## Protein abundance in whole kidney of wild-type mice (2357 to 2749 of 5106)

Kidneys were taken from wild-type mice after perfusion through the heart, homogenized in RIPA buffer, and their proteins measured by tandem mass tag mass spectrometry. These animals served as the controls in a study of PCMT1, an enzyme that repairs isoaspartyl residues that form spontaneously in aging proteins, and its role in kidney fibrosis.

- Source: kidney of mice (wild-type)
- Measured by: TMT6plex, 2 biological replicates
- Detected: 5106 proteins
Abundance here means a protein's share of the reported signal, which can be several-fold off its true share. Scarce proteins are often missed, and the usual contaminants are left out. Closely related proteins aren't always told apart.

gene	accession	name	amount (ppm)
Dynlrb1	P62627	Dynein light chain roadblock-type 1	51
Slc22a19	Q8VCA0	Solute carrier family 22 member 19	51
Bgn	P28653	Biglycan	51
Inpp1	P49442	Inositol polyphosphate 1-phosphatase	51
Hspa13	Q8BM72	Heat shock 70 kDa protein 13	51
Mgst3	Q9CPU4	Glutathione S-transferase 3, mitochondrial	51
Mtmr12	Q80TA6	Myotubularin-related protein 12	51
Ubxn6	Q99PL6	UBX domain-containing protein 6	51
Ank3	G5E8K5	Ankyrin-3	51
Faah	O08914	Fatty-acid amide hydrolase 1	51
Csnk1e	Q9JMK2	Casein kinase I isoform epsilon	51
Faf1	P54731	FAS-associated factor 1	51
Hdac2	P70288	Histone deacetylase 2	51
F11r	O88792	Junctional adhesion molecule A	51
Dynll1	P63168	Dynein light chain 1, cytoplasmic	51
Ttc36	Q8VBW8	Tetratricopeptide repeat protein 36	51
Hook1	Q8BIL5	Protein Hook homolog 1	51
Iigp1	Q9QZ85	Interferon-inducible GTPase 1	51
Cetn3	O35648	Centrin-3	51
Eefsec	Q9JHW4	Selenocysteine-specific elongation factor	50
Nudt14	Q9D142	Uridine diphosphate glucose pyrophosphatase NUDT14	50
Pxmp4	Q9JJW0	Peroxisomal membrane protein 4	50
Dcn	P28654	Decorin	50
U2surp	Q6NV83	U2 snRNP-associated SURP motif-containing protein	50
Cherp	Q8CGZ0	Calcium homeostasis endoplasmic reticulum protein	50
Hscb	Q8K3A0	Iron-sulfur cluster co-chaperone protein HscB	50
Mycbp	Q9EQS3	c-Myc-binding protein	50
Gucy1b1	O54865	Guanylate cyclase soluble subunit beta-1	50
Drap1	Q9D6N5	Dr1-associated corepressor	50
Nmrk1	Q91W63	Nicotinamide riboside kinase 1	50
Nhlrc2	Q8BZW8	NHL repeat-containing protein 2	50
Oga	Q9EQQ9	Protein O-GlcNAcase	50
Mrpl33	Q9CQP0	Large ribosomal subunit protein bL33m	50
Slc44a4	Q91VA1	Choline transporter-like protein 4	50
Klhdc7a	A2APT9	Kelch domain-containing protein 7A	50
Fbln1	Q08879	Fibulin-1	50
Gbp2	Q9Z0E6	Guanylate-binding protein 2	50
Rragc	Q99K70	Ras-related GTP-binding protein C	50
Htra2	Q9JIY5	Serine protease HTRA2, mitochondrial	50
Ppt1	O88531	Palmitoyl-protein thioesterase 1	50
Banf1	O54962	Barrier-to-autointegration factor	50
Iqsec2	Q5DU25	IQ motif and SEC7 domain-containing protein 2	50
Mrpl14	Q9D1I6	Large ribosomal subunit protein uL14m	50
Dsp	E9Q557	Desmoplakin	50
Kdm1a	Q6ZQ88	Lysine-specific histone demethylase 1A	50
Snap23	O09044	Synaptosomal-associated protein 23	50
Acsl4	Q9QUJ7	Long-chain-fatty-acid--CoA ligase 4	50
Yes1	Q04736	Tyrosine-protein kinase Yes	50
Arl6	O88848	ADP-ribosylation factor-like protein 6	50
Thoc1	Q8R3N6	THO complex subunit 1	50
Cul4a	Q3TCH7	Cullin-4A	49
Pfdn2	O70591	Prefoldin subunit 2	49
Vasp	P70460	Vasodilator-stimulated phosphoprotein	49
Sat2	Q6P8J2	Thialysine N-epsilon-acetyltransferase	49
Patj	Q63ZW7	InaD-like protein	49
Ptrh2	Q8R2Y8	Peptidyl-tRNA hydrolase 2, mitochondrial	49
Smchd1	Q6P5D8	Structural maintenance of chromosomes flexible hinge domain-containing protein 1	49
Gatd1	Q8BFQ8	Glutamine amidotransferase-like class 1 domain-containing protein 1	49
Ctbp2	P56546	C-terminal-binding protein 2	49
Entpd1	P55772	Ectonucleoside triphosphate diphosphohydrolase 1	49
Tmem177	Q8BPE4	Transmembrane protein 177	49
Psmb8	P28063	Proteasome subunit beta type-8	49
Rab12	P35283	Ras-related protein Rab-12	49
Srsf9	Q9D0B0	Serine/arginine-rich splicing factor 9	49
Cnn1	Q08091	Calponin-1	49
Evpl	Q9D952	Envoplakin	49
Lman2l	P59481	VIP36-like protein	49
Myl9	Q9CQ19	Myosin regulatory light polypeptide 9	49
Ilkap	Q8R0F6	Integrin-linked kinase-associated serine/threonine phosphatase 2C	48
Galnt2	Q6PB93	Polypeptide N-acetylgalactosaminyltransferase 2	48
Fam234a	Q8C0Z1	Protein FAM234A	48
Tollip	Q9QZ06	Toll-interacting protein	48
Ube3c	Q80U95	Ubiquitin-protein ligase E3C	48
Map2k2	Q63932	Dual specificity mitogen-activated protein kinase kinase 2	48
Zpr1	Q62384	Zinc finger protein ZPR1	48
Tns2	Q8CGB6	Tensin-2	48
Mapre3	Q6PER3	Microtubule-associated protein RP/EB family member 3	48
Emc3	Q99KI3	ER membrane protein complex subunit 3	48
Sorbs2	Q3UTJ2	Sorbin and SH3 domain-containing protein 2	48
Mt-Cyb	P00158	Cytochrome b	48
Denr	Q9CQJ6	Density-regulated protein	48
Golga7	Q91W53	Golgin subfamily A member 7	48
Pars2	Q8CFI5	Probable proline--tRNA ligase, mitochondrial	48
Tpm2	P58774	Tropomyosin beta chain	48
Mrps24	Q9CQV5	Small ribosomal subunit protein uS3m	48
Akr1b8	P45377	Aldose reductase-related protein 2	48
Top1	Q04750	DNA topoisomerase 1	48
Mgll	O35678	Monoglyceride lipase	48
Cyp20a1	Q8BKE6	Cytochrome P450 20A1	48
Mrpl58	Q8R035	Large ribosomal subunit protein mL62	48
Aktip	Q64362	AKT-interacting protein	48
Kank2	Q8BX02	KN motif and ankyrin repeat domain-containing protein 2	48
Pex19	Q8VCI5	Peroxisomal biogenesis factor 19	48
Ptpn23	Q6PB44	Tyrosine-protein phosphatase non-receptor type 23	47
Flad1	Q8R123	FAD synthase	47
Anp32e	P97822	Acidic leucine-rich nuclear phosphoprotein 32 family member E	47
Tmpo	Q61033	Lamina-associated polypeptide 2, isoforms alpha/zeta	47
Mob4	Q6PEB6	MOB-like protein phocein	47
Slc12a2	P55012	Solute carrier family 12 member 2	47
Pycard	Q9EPB4	Apoptosis-associated speck-like protein containing a CARD	47
Tap2	P36371	Antigen peptide transporter 2	47
Mrps10	Q80ZK0	Small ribosomal subunit protein uS10m	47
Mrps28	Q9CY16	Small ribosomal subunit protein bS1m	47
Lmbrd2	Q8C561	G-protein coupled receptor-associated protein LMBRD2	47
Rab5a	Q9CQD1	Ras-related protein Rab-5A	47
Nsdhl	Q9R1J0	Sterol-4-alpha-carboxylate 3-dehydrogenase, decarboxylating	47
Tiprl	Q8BH58	TIP41-like protein	47
Pgap1	Q3UUQ7	GPI inositol-deacylase	47
Mtdh	Q80WJ7	Protein LYRIC	47
Tns3	Q5SSZ5	Tensin-3	47
Dus3l	Q91XI1	tRNA-dihydrouridine(47) synthase [NAD(P)(+)]-like	47
Tbc1d15	Q9CXF4	TBC1 domain family member 15	47
Prcp	Q7TMR0	Lysosomal Pro-X carboxypeptidase	47
Galnt3	P70419	Polypeptide N-acetylgalactosaminyltransferase 3	47
Gale	Q8R059	UDP-glucose 4-epimerase	47
Ddx39a	Q8VDW0	ATP-dependent RNA helicase DDX39A	46
Mcu	Q3UMR5	Calcium uniporter protein, mitochondrial	46
Enpp6	Q8BGN3	Glycerophosphocholine cholinephosphodiesterase ENPP6	46
Trappc5	Q9CQA1	Trafficking protein particle complex subunit 5	46
Mrpl50	Q8VDT9	Large ribosomal subunit protein mL50	46
Pdcd4	Q61823	Programmed cell death protein 4	46
Mcm4	P49717	DNA replication licensing factor MCM4	46
Mbd2	Q9Z2E1	Methyl-CpG-binding domain protein 2	46
Nt5c3b	Q3UFY7	7-methylguanosine phosphate-specific 5'-nucleotidase	46
Ftl1	P29391	Ferritin light chain 1	46
Slc25a46	Q9CQS4	Mitochondrial outer membrane protein SLC25A46	46
Prune1	Q8BIW1	Exopolyphosphatase PRUNE1	46
Ifi30	Q9ESY9	Gamma-interferon-inducible lysosomal thiol reductase	46
Ankrd28	Q505D1	Serine/threonine-protein phosphatase 6 regulatory ankyrin repeat subunit A	46
Anks4b	Q8K3X6	Ankyrin repeat and SAM domain-containing protein 4B	46
Trappc13	Q3TIR1	Trafficking protein particle complex subunit 13	46
Pkn2	Q8BWW9	Serine/threonine-protein kinase N2	46
Luc7l3	Q5SUF2	Luc7-like protein 3	46
Tmed1	Q3V009	Transmembrane emp24 domain-containing protein 1	46
Atp6v0c	P63082	V-type proton ATPase 16 kDa proteolipid subunit c	45
Pspc1	Q8R326	Paraspeckle component 1	45
Sarnp	Q9D1J3	SAP domain-containing ribonucleoprotein	45
Atxn2	O70305	Ataxin-2	45
Commd3	Q63829	COMM domain-containing protein 3	45
Ngly1	Q9JI78	Peptide-N(4)-(N-acetyl-beta-glucosaminyl)asparagine amidase	45
Ppp2r2a	Q6P1F6	Serine/threonine-protein phosphatase 2A 55 kDa regulatory subunit B alpha isoform	45
Sidt2	Q8CIF6	SID1 transmembrane family member 2	45
Top3b	Q9Z321	DNA topoisomerase 3-beta-1	45
Parl	Q5XJY4	Presenilin-associated rhomboid-like protein, mitochondrial	45
Zc3h15	Q3TIV5	Zinc finger CCCH domain-containing protein 15	45
Selenot	P62342	Thioredoxin reductase-like selenoprotein T	45
Dars2	Q8BIP0	Aspartate--tRNA ligase, mitochondrial	45
Ndufaf5	A2APY7	Arginine-hydroxylase NDUFAF5, mitochondrial	45
Trip10	Q8CJ53	Cdc42-interacting protein 4	45
Tomm22	Q9CPQ3	Mitochondrial import receptor subunit TOM22 homolog	45
Dis3	Q9CSH3	Exosome complex exonuclease RRP44	45
P4ha1	Q60715	Prolyl 4-hydroxylase subunit alpha-1	44
Brcc3	P46737	Lys-63-specific deubiquitinase BRCC36	44
Eng	Q63961	Endoglin	44
Srm	Q64674	Spermidine synthase	44
Polr2a	P08775	DNA-directed RNA polymerase II subunit RPB1	44
Pdlim2	Q8R1G6	PDZ and LIM domain protein 2	44
Nelfcd	Q922L6	Negative elongation factor D	44
Slc13a3	Q91Y63	Na(+)/dicarboxylate cotransporter 3	44
Capza1	P47753	F-actin-capping protein subunit alpha-1	44
Actr1a	P61164	Alpha-centractin	44
Nes	Q6P5H2	Nestin	44
Ptbp3	Q8BHD7	Polypyrimidine tract-binding protein 3	44
Skic8	Q9ERF3	Superkiller complex protein 8	44
H1-1	P43275	Histone H1.1	44
Rbm15	Q0VBL3	RNA-binding protein 15	44
Htatsf1	Q8BGC0	17S U2 SnRNP complex component HTATSF1	44
Washc5	Q8C2E7	WASH complex subunit 5	44
Tgfb1i1	Q62219	Transforming growth factor beta-1-induced transcript 1 protein	44
Nfkb1	P25799	Nuclear factor NF-kappa-B p105 subunit	44
Pgpep1	Q9ESW8	Pyroglutamyl-peptidase 1	44
Xrcc6	P23475	X-ray repair cross-complementing protein 6	44
Gamt	O35969	Guanidinoacetate N-methyltransferase	44
Golga5	Q9QYE6	Golgin subfamily A member 5	44
Bag5	Q8CI32	BAG family molecular chaperone regulator 5	44
Ptpmt1	Q66GT5	Phosphatidylglycerophosphatase and protein-tyrosine phosphatase 1	43
Lsm8	Q6ZWM4	U6 snRNA-associated Sm-like protein LSm8	43
Fhit	O89106	Bis(5'-adenosyl)-triphosphatase	43
Pard6b	Q9JK83	Partitioning defective 6 homolog beta	43
Cert1	Q9EQG9	Ceramide transfer protein	43
Fuca2	Q99KR8	Plasma alpha-L-fucosidase	43
Fam136a	Q9CR98	Protein FAM136A	43
Ociad2	Q9D8W7	OCIA domain-containing protein 2	43
Arid1a	A2BH40	AT-rich interactive domain-containing protein 1A	43
Coq4	Q8BGB8	Ubiquinone biosynthesis protein COQ4 homolog, mitochondrial	43
Jak1	P52332	Tyrosine-protein kinase JAK1	43
Fxyd2	Q04646	Sodium/potassium-transporting ATPase subunit gamma	43
Cd38	P56528	ADP-ribosyl cyclase/cyclic ADP-ribose hydrolase 1	43
Tcn2	O88968	Transcobalamin-2	43
Gltp	Q9JL62	Glycolipid transfer protein	43
Myh14	Q6URW6	Myosin-14	43
Slc16a7	O70451	Monocarboxylate transporter 2	43
Rnmt	Q9D0L8	mRNA cap guanine-N(7) methyltransferase	43
Atpaf2	Q91YY4	ATP synthase mitochondrial F1 complex assembly factor 2	43
Pakap	O54931	PALM2-AKAP2 fusion protein	43
Arhgef16	Q3U5C8	Rho guanine nucleotide exchange factor 16	43
Ciapin1	Q8WTY4	Anamorsin	43
Ranbp3	Q9CT10	Ran-binding protein 3	43
Ppm1b	P36993	Protein phosphatase 1B	43
Ppig	A2AR02	Peptidyl-prolyl cis-trans isomerase G	43
Klc2	O88448	Kinesin light chain 2	43
Fbl	P35550	rRNA 2'-O-methyltransferase fibrillarin	42
Mrpl16	Q99N93	Large ribosomal subunit protein uL16m	42
Pnn	O35691	Pinin	42
Tapt1	Q4VBD2	Transmembrane anterior posterior transformation protein 1	42
Nup133	Q8R0G9	Nuclear pore complex protein Nup133	42
Atl2	Q6PA06	Atlastin-2	42
Mrpl40	Q9Z2Q5	Large ribosomal subunit protein mL40	42
Mrps16	Q9CPX7	Small ribosomal subunit protein bS16m	42
Uaca	Q8CGB3	Uveal autoantigen with coiled-coil domains and ankyrin repeats	42
Fkbp15	Q6P9Q6	FK506-binding protein 15	42
Hbs1l	Q69ZS7	HBS1-like protein	42
Tmx1	Q8VBT0	Thioredoxin-related transmembrane protein 1	42
Swap70	Q6A028	Switch-associated protein 70	42
Fam114a2	Q8VE88	Protein FAM114A2	42
Cars2	Q8BYM8	Probable cysteine--tRNA ligase, mitochondrial	42
Mrpl22	Q8BU88	Large ribosomal subunit protein uL22m	42
Plscr2	Q9DCW2	Phospholipid scramblase 2	42
Pitpnc1	Q8K4R4	Cytoplasmic phosphatidylinositol transfer protein 1	42
Pex11b	Q9Z210	Peroxisomal membrane protein 11B	42
Mrpl48	Q8JZS9	Large ribosomal subunit protein mL48	42
Tnpo3	Q6P2B1	Transportin-3	42
Seh1l	Q8R2U0	Nucleoporin SEH1	42
Plbd2	Q3TCN2	Putative phospholipase B-like 2	42
Tapbp	Q9R233	Tapasin	42
Mvd	Q99JF5	Diphosphomevalonate decarboxylase	42
Sestd1	Q80UK0	SEC14 domain and spectrin repeat-containing protein 1	42
Atp6v0a1	Q9Z1G4	V-type proton ATPase 116 kDa subunit a 1	42
Gtpbp1	O08582	GTP-binding protein 1	42
Treh	Q9JLT2	Trehalase	42
Tgfbi	P82198	Transforming growth factor-beta-induced protein ig-h3	41
Actl6a	Q9Z2N8	Actin-like protein 6A	41
Unc45a	Q99KD5	Protein unc-45 homolog A	41
Dock8	Q8C147	Dedicator of cytokinesis protein 8	41
Mcam	Q8R2Y2	Cell surface glycoprotein MUC18	41
Cdh6	P97326	Cadherin-6	41
Rock1	P70335	Rho-associated protein kinase 1	41
Psmg2	Q9EST4	Proteasome assembly chaperone 2	41
Necap2	Q9D1J1	Adaptin ear-binding coat-associated protein 2	41
Hectd1	Q69ZR2	E3 ubiquitin-protein ligase HECTD1	41
Thsd7a	Q69ZU6	Thrombospondin type-1 domain-containing protein 7A	41
Commd7	Q8BG94	COMM domain-containing protein 7	41
Lmf2	Q8C3X8	Lipase maturation factor 2	41
Fnbp1	Q80TY0	Formin-binding protein 1	41
Enpp1	P06802	Ectonucleotide pyrophosphatase/phosphodiesterase family member 1	41
Rala	P63321	Ras-related protein Ral-A	41
Mpdu1	Q9R0Q9	Mannose-P-dolichol utilization defect 1 protein	41
Efhd1	Q9D4J1	EF-hand domain-containing protein D1	41
Sco2	Q8VCL2	Protein SCO2 homolog, mitochondrial	41
Fdxr	Q61578	NADPH:adrenodoxin oxidoreductase, mitochondrial	41
Ppp1r1a	Q9ERT9	Protein phosphatase 1 regulatory subunit 1A	41
Ganc	Q8BVW0	Neutral alpha-glucosidase C	41
Cgref1	Q8R1U2	Cell growth regulator with EF hand domain protein 1	41
Slc16a10	Q3U9N9	Monocarboxylate transporter 10	41
Commd9	Q8K2Q0	COMM domain-containing protein 9	41
Rwdd1	Q9CQK7	RWD domain-containing protein 1	40
Cd34	Q64314	Hematopoietic progenitor cell antigen CD34	40
Abcc1	O35379	Multidrug resistance-associated protein 1	40
Hexim1	Q8R409	Protein HEXIM1	40
Pex14	Q9R0A0	Peroxisomal membrane protein PEX14	40
Lxn	P70202	Latexin	40
Aars2	Q14CH7	Alanine--tRNA ligase, mitochondrial	40
Msh6	P54276	DNA mismatch repair protein Msh6	40
Clip2	Q9Z0H8	CAP-Gly domain-containing linker protein 2	40
Kras	P32883	GTPase KRas	40
Unc119b	Q8C4B4	Protein unc-119 homolog B	40
Plpp3	Q99JY8	Phospholipid phosphatase 3	40
Tbcel	Q8C5W3	Tubulin-specific chaperone cofactor E-like protein	40
Cst3	P21460	Cystatin-C	40
Gc	P21614	Vitamin D-binding protein	40
Plg	P20918	Plasminogen	40
Hspa14	Q99M31	Heat shock 70 kDa protein 14	40
Ptpn9	O35239	Tyrosine-protein phosphatase non-receptor type 9	40
Wars2	Q9CYK1	Tryptophan--tRNA ligase, mitochondrial	40
Stam	P70297	Signal transducing adapter molecule 1	40
Pecam1	Q08481	Platelet endothelial cell adhesion molecule	40
Kcnj10	Q9JM63	ATP-sensitive inward rectifier potassium channel 10	40
Nlrx1	Q3TL44	NLR family member X1	40
Dhrs11	Q3U0B3	Dehydrogenase/reductase SDR family member 11	40
Plcb3	P51432	1-phosphatidylinositol 4,5-bisphosphate phosphodiesterase beta-3	40
Lclat1	Q3UN02	Lysocardiolipin acyltransferase 1	40
Tamm41	Q3TUH1	Phosphatidate cytidylyltransferase, mitochondrial	39
Upb1	Q8VC97	Beta-ureidopropionase	39
Timm10	P62073	Mitochondrial import inner membrane translocase subunit Tim10	39
Ptcd2	Q8R3K3	Pentatricopeptide repeat-containing protein 2, mitochondrial	39
Cyp2j6	O54750	Cytochrome P450 2J6	39
Itm2b	O89051	Integral membrane protein 2B	39
Dock7	Q8R1A4	Dedicator of cytokinesis protein 7	39
Fn3k	Q9ER35	Fructosamine-3-kinase	39
Bst2	Q8R2Q8	Bone marrow stromal antigen 2	39
Gsk3a	Q2NL51	Glycogen synthase kinase-3 alpha	39
Eci3	Q78JN3	Enoyl-CoA delta isomerase 3, peroxisomal	39
Usp39	Q3TIX9	Ubiquitin carboxyl-terminal hydrolase 39	39
Pkn1	P70268	Serine/threonine-protein kinase N1	39
Naalad2	Q9CZR2	N-acetylated-alpha-linked acidic dipeptidase 2	39
Odr4	Q4PJX1	Protein odr-4 homolog	39
Gnai1	B2RSH2	Guanine nucleotide-binding protein G(i) subunit alpha-1	39
Esam	Q925F2	Endothelial cell-selective adhesion molecule	39
Pfn2	Q9JJV2	Profilin-2	39
Tmem30a	Q8VEK0	Cell cycle control protein 50A	39
Idnk	Q8R0J8	Probable gluconokinase	39
Cad	B2RQC6	Multifunctional protein CAD	39
Bltp1	A2AAE1	Bridge-like lipid transfer protein family member 1	38
Mtatp6	P00848	ATP synthase F(0) complex subunit a	38
Serpina1d	Q00897	Alpha-1-antitrypsin 1-4	38
Ppp4c	P97470	Serine/threonine-protein phosphatase 4 catalytic subunit	38
Pml	Q60953	Protein PML	38
Cnp	P16330	2',3'-cyclic-nucleotide 3'-phosphodiesterase	38
Efr3a	Q8BG67	Protein EFR3 homolog A	38
Ctps2	P70303	CTP synthase 2	38
Cpd	O89001	Carboxypeptidase D	38
Trmu	Q9DAT5	Mitochondrial tRNA-specific 2-thiouridylase 1	38
Map2k3	O09110	Dual specificity mitogen-activated protein kinase kinase 3	38
Cul4b	A2A432	Cullin-4B	38
Fam98a	Q3TJZ6	Protein FAM98A	38
Pgk2	P09041	Phosphoglycerate kinase 2	38
Tmed5	Q9CXE7	Transmembrane emp24 domain-containing protein 5	38
Sms	P97355	Spermine synthase	38
Plekha6	Q7TQG1	Pleckstrin homology domain-containing family A member 6	38
Emb	P21995	Embigin	38
Ece1	Q4PZA2	Endothelin-converting enzyme 1	38
Eif4g3	Q80XI3	Eukaryotic translation initiation factor 4 gamma 3	38
Slco1a6	Q99J94	Solute carrier organic anion transporter family member 1A6	37
Cpsf7	Q8BTV2	Cleavage and polyadenylation specificity factor subunit 7	37
Tes	P47226	Testin	37
Elmod2	Q8BGF6	ELMO domain-containing protein 2	37
Vamp7	P70280	Vesicle-associated membrane protein 7	37
Nup54	Q8BTS4	Nuclear pore complex protein Nup54	37
Sh3glb1	Q9JK48	Endophilin-B1	37
Marchf5	Q3KNM2	E3 ubiquitin-protein ligase MARCHF5	37
Fhl3	Q9R059	Four and a half LIM domains protein 3	37
Enpp4	Q8BTJ4	Bis(5'-adenosyl)-triphosphatase enpp4	37
Rheb	Q921J2	GTP-binding protein Rheb	37
Gipc1	Q9Z0G0	PDZ domain-containing protein GIPC1	37
Pik3c2a	Q61194	Phosphatidylinositol 4-phosphate 3-kinase C2 domain-containing subunit alpha	37
Ace3	D0G895	Angiotensin-converting enzyme-like protein Ace3	37
Ggct	Q9D7X8	Gamma-glutamylcyclotransferase	37
Mrps11	Q9DCA2	Small ribosomal subunit protein uS11m	37
Eipr1	Q8K0G5	EARP and GARP complex-interacting protein 1	37
Thap4	Q6P3Z3	Peroxynitrite isomerase THAP4	37
Xpo4	Q9ESJ0	Exportin-4	37
Dnph1	Q80VJ3	5-hydroxymethyl-dUMP N-hydrolase	37
Rabgap1l	A6H6A9	Rab GTPase-activating protein 1-like	37
Sparc	P07214	SPARC	37
Asrgl1	Q8C0M9	Isoaspartyl peptidase/L-asparaginase	36
Rogdi	Q3TDK6	Protein rogdi homolog	36
Carm1	Q9WVG6	Histone-arginine methyltransferase CARM1	36
Rab6a	P35279	Ras-related protein Rab-6A	36
Slc19a1	P41438	Reduced folate transporter	36
Mcm7	Q61881	DNA replication licensing factor MCM7	36
Rab11fip5	Q8R361	Rab11 family-interacting protein 5	36
Armc1	Q9D7A8	Armadillo repeat-containing protein 1	36
Ppie	Q9QZH3	Peptidyl-prolyl cis-trans isomerase E	36
C2cd2l	Q80X80	Phospholipid transfer protein C2CD2L	36
Hrg	Q9ESB3	Histidine-rich glycoprotein	36
Ppm1a	P49443	Protein phosphatase 1A	36
Cdc16	Q8R349	Cell division cycle protein 16 homolog	36
Dctn3	Q9Z0Y1	Dynactin subunit 3	36
Trappc6b	Q9D289	Trafficking protein particle complex subunit 6B	36
Parp14	Q2EMV9	Protein mono-ADP-ribosyltransferase PARP14	36
Rab22a	P35285	Ras-related protein Rab-22A	36
Adpgk	Q8VDL4	ADP-dependent glucokinase	36
Itpr3	P70227	Inositol 1,4,5-trisphosphate-gated calcium channel ITPR3	36
Pts	Q9R1Z7	6-pyruvoyl tetrahydrobiopterin synthase	36
Commd5	Q8R395	COMM domain-containing protein 5	36
Rrm1	P07742	Ribonucleoside-diphosphate reductase large subunit	36
Q8VE95	Q8VE95	UPF0598 protein C8orf82 homolog	36
Snap47	Q8R570	Synaptosomal-associated protein 47	36
Mpp2	Q9WV34	MAGUK p55 subfamily member 2	36
Serpinb8	O08800	Serpin B8	36
Nup37	Q9CWU9	Nucleoporin Nup37	36
Sar1a	P36536	Small COPII coat GTPase SAR1A	36
Slc44a1	Q6X893	Choline transporter-like protein 1	36
Clu	Q06890	Clusterin	36
Rabggtb	P53612	Geranylgeranyl transferase type-2 subunit beta	36
Stx5	Q8K1E0	Syntaxin-5	36
Eif1ax	Q8BMJ3	Eukaryotic translation initiation factor 1A, X-chromosomal	35
Aqp2	P56402	Aquaporin-2	35
Tmem14c	Q9CQN6	Transmembrane protein 14C	35
Dcakd	Q8BHC4	Dephospho-CoA kinase domain-containing protein	35
Enah	Q03173	Protein enabled homolog	35
Irf3	P70671	Interferon regulatory factor 3	35
Tacstd2	Q8BGV3	Tumor-associated calcium signal transducer 2	35
Ctsl	P06797	Procathepsin L	35
Tbcd	Q8BYA0	Tubulin-specific chaperone D	35
Dnajc7	Q9QYI3	DnaJ homolog subfamily C member 7	35
Clic6	Q8BHB9	Chloride intracellular channel protein 6	35
Mavs	Q8VCF0	Mitochondrial antiviral-signaling protein	35
Srsf10	Q9R0U0	Serine/arginine-rich splicing factor 10	35
Rras	P10833	Ras-related protein R-Ras	35
Glrx	Q9QUH0	Glutaredoxin-1	35
Map1s	Q8C052	Microtubule-associated protein 1S	35
Cyp2f2	P33267	Cytochrome P450 2F2	35